## Small ribosomal subunit protein uS12A (RPS23A) in Saccharomyces cerevisiae

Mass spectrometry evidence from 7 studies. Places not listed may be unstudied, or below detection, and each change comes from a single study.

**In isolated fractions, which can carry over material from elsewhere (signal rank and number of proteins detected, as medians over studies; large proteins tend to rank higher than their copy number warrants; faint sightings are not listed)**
• cultured cells, carbonate-washed membranes — #9 of 2900 (1 study)
• cultured cells, crude membranes — #41 of 3500 (1 study)
• cultured cells, vacuoles — #370 of 2000 (1 study)
• cultured cells, mitochondria — #510 of 3500 (2 studies, 460 to 560)

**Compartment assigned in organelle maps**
• ribosome — yeast cells

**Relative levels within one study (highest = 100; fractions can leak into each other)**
• fractions of cultured cells: carbonate-washed membranes 100, crude membranes 55, whole 30, ER membranes, Rtn1 immunoisolation 14

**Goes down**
• nitrogen limitation (C/N 50) vs carbon limitation, in Saccharomyces cerevisiae chemostat cultures at dilution rate 0.2 per hour: 1.5× (n=2)

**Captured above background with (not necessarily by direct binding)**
• Prp43-TAP pull-down vs untagged control pull-down, in TAP pull-downs from Saccharomyces cerevisiae BY4741 cells grown in YPD: 5.3× (n=4)